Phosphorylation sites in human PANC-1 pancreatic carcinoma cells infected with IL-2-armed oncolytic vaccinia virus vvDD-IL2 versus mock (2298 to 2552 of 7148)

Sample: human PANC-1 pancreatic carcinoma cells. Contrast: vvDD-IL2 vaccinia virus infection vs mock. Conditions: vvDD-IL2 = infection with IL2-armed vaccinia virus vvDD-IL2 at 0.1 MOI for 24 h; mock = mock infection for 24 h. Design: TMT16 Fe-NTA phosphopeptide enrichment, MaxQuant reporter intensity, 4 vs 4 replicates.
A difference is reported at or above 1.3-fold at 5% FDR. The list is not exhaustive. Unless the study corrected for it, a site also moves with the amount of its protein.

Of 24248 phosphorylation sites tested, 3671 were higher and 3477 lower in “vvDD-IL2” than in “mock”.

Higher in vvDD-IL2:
Symbol	Residue	Accession	Name	Organism	Fold change	Same direction in
RPL13	S139	P26373	Large ribosomal subunit protein eL13	Homo sapiens	2-fold	4/4
OPG137	S18	Q80HV8	Protein OPG137	Vaccinia virus	2-fold	4/4
ITPRID2	S156	P28290	Protein ITPRID2	Homo sapiens	2-fold	4/4
LEMD3	S280	Q9Y2U8	Inner nuclear membrane protein Man1	Homo sapiens	2-fold	4/4
OPG130	S15	P29191	39kDa core protein OPG130	Vaccinia virus	2-fold	4/4
HNRNPK	T39	P61978	Heterogeneous nuclear ribonucleoprotein K	Homo sapiens	2-fold	4/4
HIRA	S543	P54198	Protein HIRA	Homo sapiens	2-fold	4/4
EPHA2	Y960	P29317	Ephrin type-A receptor 2	Homo sapiens	2-fold	4/4
RBM15	S90	Q96T37	RNA-binding protein 15	Homo sapiens	2-fold	4/4
ISY1	S235	Q9ULR0	Pre-mRNA-splicing factor ISY1 homolog	Homo sapiens	2-fold	4/4
EPB41L2	S16	O43491	Band 4.1-like protein 2	Homo sapiens	2-fold	4/4
MTDH	S415	Q86UE4	Protein LYRIC	Homo sapiens	2-fold	4/4
GKAP1	S360	Q5VSY0	G kinase-anchoring protein 1	Homo sapiens	2-fold	4/4
RCN1	T76	Q15293	Reticulocalbin-1	Homo sapiens	2-fold	4/4
CCNY	S21	Q8ND76	Cyclin-Y	Homo sapiens	2-fold	4/4
OPG164	S219	P68619	Protein OPG164	Vaccinia virus	2-fold	4/4
FXR2	S637	P51116	RNA-binding protein FXR2	Homo sapiens	2-fold	4/4
PRKD3	S252	O94806	Serine/threonine-protein kinase D3	Homo sapiens	2-fold	4/4
ZNF326	S131	Q5BKZ1	DBIRD complex subunit ZNF326	Homo sapiens	2-fold	4/4
TOR1AIP2	S63	Q8NFQ8	Torsin-1A-interacting protein 2	Homo sapiens	2-fold	4/4
EIF4B	S219	P23588	Eukaryotic translation initiation factor 4B	Homo sapiens	2-fold	4/4
RPLP2	S74	P05387	Large ribosomal subunit protein P2	Homo sapiens	2-fold	4/4
TRIM3	S458	O75382	Tripartite motif-containing protein 3	Homo sapiens	2-fold	4/4
SRSF3	S120 and/or S122 and/or S124	P84103	Serine/arginine-rich splicing factor 3	Homo sapiens	2-fold	4/4
SYNPO	S839	Q8N3V7	Synaptopodin	Homo sapiens	2-fold	4/4
HMOX2	S19	P30519	Heme oxygenase 2	Homo sapiens	2-fold	4/4
NOP56	S591	O00567	Nucleolar protein 56	Homo sapiens	2-fold	4/4
TLK2	S110 and/or S117	Q86UE8	Serine/threonine-protein kinase tousled-like 2	Homo sapiens	2-fold	4/4
IP6K1	S139	Q92551	Inositol hexakisphosphate kinase 1	Homo sapiens	2-fold	4/4
VACWR025	T253	P68638	Complement control protein C3	Vaccinia virus	2-fold	4/4
LEMD2	S497	Q8NC56	LEM domain-containing protein 2	Homo sapiens	2-fold	4/4
RACK1	T2	P63244	Small ribosomal subunit protein RACK1	Homo sapiens	2-fold	4/4
LBR	S128	Q14739	Delta(14)-sterol reductase LBR	Homo sapiens	2-fold	4/4
ADAM9	S738	Q13443	Disintegrin and metalloproteinase domain-containing protein 9	Homo sapiens	2-fold	4/4
RALY	S2	Q9UKM9	RNA-binding protein Raly	Homo sapiens	2-fold	4/4
TTF2	S883	Q9UNY4	Transcription termination factor 2	Homo sapiens	2-fold	4/4
OPG173	S77	Q80HU0	Protein OPG173	Vaccinia virus	2-fold	4/4
OPG176	S227 and/or S228	P26672	Protein OPG176	Vaccinia virus	2-fold	4/4
TP53BP1	S233	Q12888	TP53-binding protein 1	Homo sapiens	2-fold	4/4
NUP35	T48	Q8NFH5	Nucleoporin NUP35	Homo sapiens	2-fold	4/4
ACIN1	S295	Q9UKV3	Apoptotic chromatin condensation inducer in the nucleus	Homo sapiens	2-fold	4/4
MTDH	S532	Q86UE4	Protein LYRIC	Homo sapiens	2-fold	4/4
RBM14	S161	Q96PK6	RNA-binding protein 14	Homo sapiens	2-fold	4/4
RANBP2	S1647	P49792	E3 SUMO-protein ligase RanBP2	Homo sapiens	2-fold	4/4
SLC20A2	S422	Q08357	Sodium-dependent phosphate transporter 2	Homo sapiens	2-fold	4/4
TOP2B	S1212	Q02880	DNA topoisomerase 2-beta	Homo sapiens	2-fold	4/4
DTNB	S427	O60941	Dystrobrevin	Homo sapiens	2-fold	4/4
EPS15L1	T612	Q9UBC2	Epidermal growth factor receptor substrate 15-like 1	Homo sapiens	2-fold	4/4
KTN1	S1313	Q86UP2	Kinectin	Homo sapiens	2-fold	4/4
SLC38A4	S49	Q969I6	Sodium-coupled neutral amino acid transporter 4	Homo sapiens	2-fold	4/4
CAVIN1	T269	Q6NZI2	Caveolae-associated protein 1	Homo sapiens	2-fold	4/4
EIF3G	T206	O75821	Eukaryotic translation initiation factor 3 subunit G	Homo sapiens	2-fold	4/4
MRC2	S1457	Q9UBG0	C-type mannose receptor 2	Homo sapiens	2-fold	4/4
CHMP2A	S203	O43633	Charged multivesicular body protein 2a	Homo sapiens	2-fold	4/4
VACWR085	T308	P68716	Assembly protein G7	Vaccinia virus	2-fold	4/4
HNRNPH2	S4	P55795	Heterogeneous nuclear ribonucleoprotein H2	Homo sapiens	2-fold	4/4
CD2AP	S224	Q9Y5K6	CD2-associated protein	Homo sapiens	2-fold	4/4
RANBP2	S1832	P49792	E3 SUMO-protein ligase RanBP2	Homo sapiens	2-fold	4/4
NCBP1	S7	Q09161	Nuclear cap-binding protein subunit 1	Homo sapiens	2-fold	4/4
OPG124	S93	P04318	mRNA-capping enzyme regulatory subunit OPG124	Vaccinia virus	2-fold	4/4
ATF2	T71	P15336	Cyclic AMP-dependent transcription factor ATF-2	Homo sapiens	2-fold	4/4
CLK1	S34	P49759	Dual specificity protein kinase CLK1	Homo sapiens	2-fold	4/4
VAMP3	T9	Q15836	Vesicle-associated membrane protein 3	Homo sapiens	2-fold	4/4
HNRNPA0	S188	Q13151	Heterogeneous nuclear ribonucleoprotein A0	Homo sapiens	2-fold	4/4
AHNAK	S5552	Q09666	Neuroblast differentiation-associated protein AHNAK	Homo sapiens	2-fold	4/4
BAIAP2	S323	Q9UQB8	BAR/IMD domain-containing adapter protein 2	Homo sapiens	2-fold	4/4
SETD3	S585 and/or S588	Q86TU7	Actin-histidine N-methyltransferase	Homo sapiens	2-fold	4/4
CLMN	S485 and/or S486	Q96JQ2	Calmin	Homo sapiens	2-fold	4/4
NFIC	S276	P08651	Nuclear factor 1 C-type	Homo sapiens	2-fold	4/4
FAM8A1	S231	Q9UBU6	Protein FAM8A1	Homo sapiens	2-fold	4/4
RBMX	S326	P38159	RNA-binding motif protein, X chromosome	Homo sapiens	2-fold	4/4
SND1	S645	Q7KZF4	Staphylococcal nuclease domain-containing protein 1	Homo sapiens	2-fold	4/4
GIGYF2	S242	Q6Y7W6	GRB10-interacting GYF protein 2	Homo sapiens	2-fold	4/4
SF3A3	S483	Q12874	Splicing factor 3A subunit 3	Homo sapiens	2-fold	4/4
EIF3C	S909	Q99613	Eukaryotic translation initiation factor 3 subunit C	Homo sapiens	2-fold	4/4
TNRC6B	S1832	Q9UPQ9	Trinucleotide repeat-containing gene 6B protein	Homo sapiens	2-fold	4/4
DNAJB1	S151	P25685	DnaJ homolog subfamily B member 1	Homo sapiens	2-fold	4/4
RBM14	S280	Q96PK6	RNA-binding protein 14	Homo sapiens	2-fold	4/4
KTN1	S906	Q86UP2	Kinectin	Homo sapiens	2-fold	4/4
MTDH	T317	Q86UE4	Metadherin	Homo sapiens	2-fold	4/4
EMC4	S28	Q5J8M3	ER membrane protein complex subunit 4	Homo sapiens	2-fold	4/4
NUP153	S330	P49790	Nuclear pore complex protein Nup153	Homo sapiens	2-fold	4/4
NES	S518	P48681	Nestin	Homo sapiens	2-fold	4/4
VIM	T3	P08670	Vimentin	Homo sapiens	2-fold	4/4
PPHLN1	S197	Q8NEY8	Periphilin-1	Homo sapiens	2-fold	4/4
UFL1	S431	O94874	E3 UFM1-protein ligase 1	Homo sapiens	2-fold	4/4
NUP153	S338	P49790	Nuclear pore complex protein Nup153	Homo sapiens	2-fold	4/4
KTN1	S1289	Q86UP2	Kinectin	Homo sapiens	2-fold	4/4
THRAP3	S207	Q9Y2W1	Thyroid hormone receptor-associated protein 3	Homo sapiens	2-fold	4/4
PCNT	S2226	O95613	Pericentrin	Homo sapiens	2-fold	4/4
MAP1B	S339	P46821	Microtubule-associated protein 1B	Homo sapiens	2-fold	4/4
OPG144	S197	P68593	Virion membrane protein OPG144 precursor	Vaccinia virus	2-fold	4/4
SRRM2	S1864	Q9UQ35	Serine/arginine repetitive matrix protein 2	Homo sapiens	2-fold	4/4
PICALM	T301	Q13492	Phosphatidylinositol-binding clathrin assembly protein	Homo sapiens	2-fold	4/4
ATF2	S90	P15336	Cyclic AMP-dependent transcription factor ATF-2	Homo sapiens	2-fold	4/4
CLMN	S838 and/or S841	Q96JQ2	Calmin	Homo sapiens	2-fold	4/4
PICALM	S315	Q13492	Phosphatidylinositol-binding clathrin assembly protein	Homo sapiens	2-fold	4/4
SLC30A6	S382	Q6NXT4	Zinc transporter 6	Homo sapiens	2-fold	4/4
TOP2A	S1391	P11388	DNA topoisomerase 2-alpha	Homo sapiens	2-fold	4/4
AFG2A	S34	Q8NB90	ATPase family gene 2 protein homolog A	Homo sapiens	2-fold	4/4
DENR	S81	O43583	Density-regulated protein	Homo sapiens	2-fold	4/4
NUMA1	S1789	Q14980	Nuclear mitotic apparatus protein 1	Homo sapiens	2-fold	4/4
DNMT1	S398	P26358	DNA (cytosine-5)-methyltransferase 1	Homo sapiens	2-fold	4/4
MATR3	S211	P43243	Matrin-3	Homo sapiens	2-fold	4/4
ZC3H11A	S119	O75152	Zinc finger CCCH domain-containing protein 11A	Homo sapiens	2-fold	4/4
TFE3	S334	P19532	Transcription factor E3	Homo sapiens	2-fold	4/4
EIF4B	S572	P23588	Eukaryotic translation initiation factor 4B	Homo sapiens	2-fold	4/4
MACF1	S14	E9PLY5	Microtubule actin crosslinking factor 1	Homo sapiens	2-fold	4/4
SLC9A1	S703	P19634	Sodium/hydrogen exchanger 1	Homo sapiens	2-fold	4/4
FAM175A	S357	D6REL5	BRCA1-A complex subunit Abraxas	Homo sapiens	2-fold	4/4
KRT18	S398	P05783	Keratin, type I cytoskeletal 18	Homo sapiens	2-fold	4/4
EZR	S539	P15311	Ezrin	Homo sapiens	2-fold	4/4
EML1	S151	O00423	Echinoderm microtubule-associated protein-like 1	Homo sapiens	2-fold	4/4
SRRM2	S1900 and/or S1905	Q9UQ35	Serine/arginine repetitive matrix protein 2	Homo sapiens	2-fold	4/4
DBN1	S599	Q16643	Drebrin	Homo sapiens	2-fold	4/4
STRN4	S155	Q9NRL3	Striatin-4	Homo sapiens	2-fold	4/4
FKBP15	S962	Q5T1M5	FK506-binding protein 15	Homo sapiens	1.9-fold	4/4
TOP2A	T1429	P11388	DNA topoisomerase 2-alpha	Homo sapiens	1.9-fold	4/4
OPG110	S154	P07242	Late transcription elongation factor OPG110	Vaccinia virus	1.9-fold	4/4
OPG140	S88	Q76ZQ3	Virion membrane protein OPG140	Vaccinia virus	1.9-fold	4/4
GPR39	S396	O43194	G-protein coupled receptor 39	Homo sapiens	1.9-fold	4/4
NDUFV3	S105	P56181	NADH dehydrogenase [ubiquinone] flavoprotein 3, mitochondrial	Homo sapiens	1.9-fold	4/4
RAD50	S470	Q92878	DNA repair protein RAD50	Homo sapiens	1.9-fold	4/4
HNRNPM	S618	P52272	Heterogeneous nuclear ribonucleoprotein M	Homo sapiens	1.9-fold	4/4
GPS1	S483	Q13098	COP9 signalosome complex subunit 1	Homo sapiens	1.9-fold	4/4
OPG107	S7	P08583	Protein OPG107	Vaccinia virus	1.9-fold	4/4
C5orf24	S180	Q7Z6I8	UPF0461 protein C5orf24	Homo sapiens	1.9-fold	4/4

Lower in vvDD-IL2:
Gene	Site	Protein id	Protein name	Fold change	Same direction in
HMX3	S218	A6NHT5	Homeobox protein HMX3	1.7-fold	4/4
ABI2	S216	Q9NYB9	Abl interactor 2	1.7-fold	4/4
CXorf38	T314	Q8TB03	Uncharacterized protein CXorf38	1.7-fold	4/4
JCAD	S1324	Q9P266	Junctional cadherin 5-associated protein	1.7-fold	4/4
ZNF513	S540	Q8N8E2	Zinc finger protein 513	1.7-fold	4/4
PMS2CL	S159	Q68D20	Protein PMS2CL	1.7-fold	4/4
SUMO2	T38	P61956	Small ubiquitin-related modifier 2	1.7-fold	4/4
C6orf106	S141	Q5TH58	Inflammation and lipid regulator with UBA-like and NBR1-like domains	1.7-fold	4/4
ATP7A	T476	Q04656	Copper-transporting ATPase 1	1.7-fold	4/4
NPM1	T199	P06748	Nucleophosmin	1.7-fold	4/4
ABR	S632	Q12979	Active breakpoint cluster region-related protein	1.7-fold	4/4
PAK1	S144	Q13153	Serine/threonine-protein kinase PAK 1	1.7-fold	4/4
PACS1	T504	Q6VY07	Phosphofurin acidic cluster sorting protein 1	1.7-fold	4/4
MDC1	S1814	Q14676	Mediator of DNA damage checkpoint protein 1	1.7-fold	4/4
SLC6A6	T596	P31641	Transporter	1.7-fold	4/4
DHX38	S188	Q92620	Pre-mRNA-splicing factor ATP-dependent RNA helicase PRP16	1.7-fold	4/4
POLA2	T130	Q14181	DNA polymerase alpha subunit B	1.7-fold	4/4
UFD1	S245	Q92890	Ubiquitin recognition factor in ER-associated degradation protein 1	1.7-fold	4/4
AHDC1	S1064	Q5TGY3	Transcription factor Gibbin	1.7-fold	4/4
NAA38	S29	Q9BRA0	N-alpha-acetyltransferase 38, NatC auxiliary subunit	1.7-fold	4/4
LRRFIP1	S565	Q32MZ4	Leucine-rich repeat flightless-interacting protein 1	1.7-fold	4/4
HAPSTR1	T264	Q14CZ0	HUWE1-associated protein modifying stress responses 1	1.7-fold	4/4
NCL	S28 and/or S34	P19338	Nucleolin	1.7-fold	4/4
SART1	S89	O43290	U4/U6.U5 tri-snRNP-associated protein 1	1.7-fold	4/4
USP36	S75	Q9P275	Ubiquitin carboxyl-terminal hydrolase 36	1.7-fold	4/4
FOXM1	T627	Q08050	Forkhead box protein M1	1.7-fold	4/4
TMPO	S224	P42167	Lamina-associated polypeptide 2, isoforms beta/gamma	1.7-fold	4/4
ZMYND8	S682	Q9ULU4	MYND-type zinc finger-containing chromatin reader ZMYND8	1.7-fold	4/4
PUF60	T60	Q9UHX1	Poly(U)-binding-splicing factor PUF60	1.7-fold	4/4
PHKB	S27	Q93100	Phosphorylase b kinase regulatory subunit beta	1.7-fold	4/4
MYBBP1A	T1227	Q9BQG0	Myb-binding protein 1A	1.7-fold	4/4
MICAL3	S977	Q7RTP6	[F-actin]-monooxygenase MICAL3	1.7-fold	4/4
MAP1B	S1252	P46821	Microtubule-associated protein 1B	1.7-fold	4/4
KIAA1143	S115	Q96AT1	Uncharacterized protein KIAA1143	1.7-fold	4/4
SLFN13	S170	Q68D06	Schlafen family member 13	1.7-fold	4/4
NEPRO	S265	Q6NW34	Nucleolus and neural progenitor protein	1.7-fold	4/4
ASXL2	S156	Q76L83	Putative Polycomb group protein ASXL2	1.7-fold	4/4
RBBP8	S889	Q99708	DNA endonuclease RBBP8	1.7-fold	4/4
PNISR	S726	Q8TF01	Arginine/serine-rich protein PNISR	1.7-fold	4/4
MDC1	S1400	Q14676	Mediator of DNA damage checkpoint protein 1	1.7-fold	4/4
RAI1	T1476	Q7Z5J4	Retinoic acid-induced protein 1	1.7-fold	4/4
BHLHE41	T238	Q9C0J9	Class E basic helix-loop-helix protein 41	1.7-fold	4/4
RRBP1	T225	Q9P2E9	Ribosome-binding protein 1	1.7-fold	4/4
FMNL2	S406	Q96PY5	Formin-like protein 2	1.7-fold	4/4
SRRM2	T111	Q9UQ35	Serine/arginine repetitive matrix protein 2	1.7-fold	4/4
TJP1	T363	Q07157	Tight junction protein ZO-1	1.7-fold	4/4
ZNF318	T1847	Q5VUA4	Zinc finger protein 318	1.7-fold	4/4
PCYT1A	S233	P49585	Choline-phosphate cytidylyltransferase A	1.7-fold	4/4
BAZ1B	S349	Q9UIG0	Tyrosine-protein kinase BAZ1B	1.7-fold	4/4
ABI1	S216	Q8IZP0	Abl interactor 1	1.7-fold	4/4
ANXA2	S221	P07355	Annexin A2	1.7-fold	4/4
MACROH2A1	S138	O75367	Core histone macro-H2A.1	1.7-fold	4/4
CLIP1	T182	P30622	CAP-Gly domain-containing linker protein 1	1.7-fold	4/4
SHARPIN	S312	Q9H0F6	Sharpin	1.7-fold	4/4
KIF4A	S1048 and/or S1051	O95239	Chromosome-associated kinesin KIF4A	1.7-fold	4/4
ERBIN	T1116	Q96RT1	Erbin	1.7-fold	4/4
MKI67	T1784	P46013	Proliferation marker protein Ki-67	1.7-fold	4/4
REPS2	S550	Q8NFH8	RalBP1-associated Eps domain-containing protein 2	1.7-fold	4/4
MLLT4	S1508	J3KN01	Afadin	1.7-fold	4/4
RAB34	S96	A0A1C7CYW6	Ras-related protein Rab-34, isoform NARR	1.7-fold	4/4
TJP2	S461	Q9UDY2	Tight junction protein 2	1.7-fold	4/4
SCRIB	S835	A0A0G2JPP5	Protein scribble homolog	1.7-fold	4/4
MAP2	S1640	P11137	Microtubule-associated protein 2	1.7-fold	4/4
SLC25A5	S42	P05141	ADP/ATP translocase 2	1.7-fold	4/4
NCAPD3	S1474	P42695	Condensin-2 complex subunit D3	1.7-fold	4/4
ORC2	T226	Q13416	Origin recognition complex subunit 2	1.7-fold	4/4
MTOR	T2474	P42345	Serine/threonine-protein kinase mTOR	1.7-fold	4/4
SLC38A2	S12	Q96QD8	Sodium-coupled neutral amino acid symporter 2	1.7-fold	4/4
SFMBT1	S767	Q9UHJ3	Scm-like with four MBT domains protein 1	1.7-fold	4/4
BARD1	T299	Q99728	BRCA1-associated RING domain protein 1	1.7-fold	4/4
MTMR14	S624	Q8NCE2	Myotubularin-related protein 14	1.7-fold	4/4
RAI1	T1136	Q7Z5J4	Retinoic acid-induced protein 1	1.7-fold	4/4
KRT19	T323	P08727	Keratin, type I cytoskeletal 19	1.7-fold	4/4
ZNF777	S604	Q9ULD5	Zinc finger protein 777	1.7-fold	4/4
MTCL1	S1541	Q9Y4B5	Microtubule cross-linking factor 1	1.7-fold	4/4
SH2B1	S125	Q9NRF2	SH2B adapter protein 1	1.7-fold	4/4
ELL2	S503	O00472	RNA polymerase II elongation factor ELL2	1.7-fold	4/4
DZIP3	S707	Q86Y13	E3 ubiquitin-protein ligase DZIP3	1.7-fold	4/4
AHCTF1	T1105	Q8WYP5	Protein ELYS	1.7-fold	4/4
CDC5L	T429	Q99459	Cell division cycle 5-like protein	1.7-fold	4/4
RPLP2	S16	P05387	Large ribosomal subunit protein P2	1.7-fold	4/4
RPL34	S12	P49207	Large ribosomal subunit protein eL34	1.7-fold	4/4
COL19A1	S81	Q14993	Collagen alpha-1(XIX) chain	1.7-fold	4/4
KIF26A	S1231	Q9ULI4	Kinesin-like protein	1.7-fold	4/4
PRKCI	T412	P41743	Protein kinase C iota type	1.7-fold	4/4
SPTBN1	T2187	Q01082	Spectrin beta chain, non-erythrocytic 1	1.7-fold	4/4
PPP1R14A	S26	Q96A00	Protein phosphatase 1 regulatory subunit 14A	1.7-fold	4/4
TBX2	S657	Q13207	T-box transcription factor TBX2	1.7-fold	4/4
MKI67	T2085	P46013	Proliferation marker protein Ki-67	1.7-fold	4/4
WIZ	S1134	O95785	Protein Wiz	1.7-fold	4/4
MAP7D1	S399	Q3KQU3	MAP7 domain-containing protein 1	1.7-fold	4/4
DPYSL2	T509	Q16555	Dihydropyrimidinase-related protein 2	1.7-fold	4/4
FTSJ3	T573	Q8IY81	pre-rRNA 2'-O-ribose RNA methyltransferase FTSJ3	1.7-fold	4/4
PRRC2B	S613	Q5JSZ5	Protein PRRC2B	1.7-fold	4/4
NCAPD3	S531	P42695	Condensin-2 complex subunit D3	1.7-fold	4/4
TMEM132A	S913	Q24JP5	Transmembrane protein 132A	1.7-fold	4/4
RAB1A	S114	P62820	Ras-related protein Rab-1A	1.7-fold	4/4
CHAMP1	S507	Q96JM3	Chromosome alignment-maintaining phosphoprotein 1	1.7-fold	4/4
CDC20	T59	Q12834	Cell division cycle protein 20 homolog	1.7-fold	4/4
ZC3HAV1	S335	Q7Z2W4	Zinc finger CCCH-type antiviral protein 1	1.7-fold	4/4
MACF1	S802	A0A0A6YYJ5	Uncharacterized protein KIAA0754	1.7-fold	4/4
BOD1L1	T1354	Q8NFC6	Biorientation of chromosomes in cell division protein 1-like 1	1.7-fold	4/4
AMOTL1	S924	Q8IY63	Angiomotin-like protein 1	1.7-fold	4/4
BMP2K	S949	Q9NSY1	BMP-2-inducible protein kinase	1.7-fold	4/4
MYO6	T558	Q9UM54	Unconventional myosin-VI	1.7-fold	4/4
ARHGEF7	S518	Q14155	Rho guanine nucleotide exchange factor 7	1.6-fold	4/4
ITGB1BP1	S14 and/or S16 and/or S20	O14713	Integrin beta-1-binding protein 1	1.6-fold	4/4
CEP57	S388	Q86XR8	Centrosomal protein of 57 kDa	1.6-fold	4/4
EPB41L2	S828	O43491	Band 4.1-like protein 2	1.6-fold	4/4
TPX2	S738	Q9ULW0	Targeting protein for Xklp2	1.6-fold	4/4
PPRC1	S536	Q5VV67	Peroxisome proliferator-activated receptor gamma coactivator-related protein 1	1.6-fold	4/4
WDR44	S574	Q5JSH3	WD repeat-containing protein 44	1.6-fold	4/4
TICRR	S923	Q7Z2Z1	Treslin	1.6-fold	4/4
SMAP2	S219	Q8WU79	Stromal membrane-associated protein 2	1.6-fold	4/4
EP300	T1909	Q09472	Histone acetyltransferase p300	1.6-fold	4/4
DMXL2	S929	Q8TDJ6	DmX-like protein 2	1.6-fold	4/4
PKN1	S69	Q16512	Serine/threonine-protein kinase N1	1.6-fold	4/4
THRAP3	S508	Q9Y2W1	Thyroid hormone receptor-associated protein 3	1.6-fold	4/4
SF3B1	T296	O75533	Splicing factor 3B subunit 1	1.6-fold	4/4
CCSER2	S206	Q9H7U1	Serine-rich coiled-coil domain-containing protein 2	1.6-fold	4/4
TNFAIP2	S68	Q03169	Tumor necrosis factor alpha-induced protein 2	1.6-fold	4/4
TXNL4A	S132	P83876	Thioredoxin-like protein 4A	1.6-fold	4/4
SIK3	S626	Q9Y2K2	Serine/threonine-protein kinase SIK3	1.6-fold	4/4
AKAP12	T1484	Q02952	A-kinase anchor protein 12	1.6-fold	4/4
TMPO	S424	P42166	Lamina-associated polypeptide 2, isoform alpha	1.6-fold	4/4
SLAIN2	S377	Q9P270	SLAIN motif-containing protein 2	1.6-fold	4/4
HRH1	S230	P35367	Histamine H1 receptor	1.6-fold	4/4
CIC	S664	Q96RK0	Protein capicua homolog	1.6-fold	4/4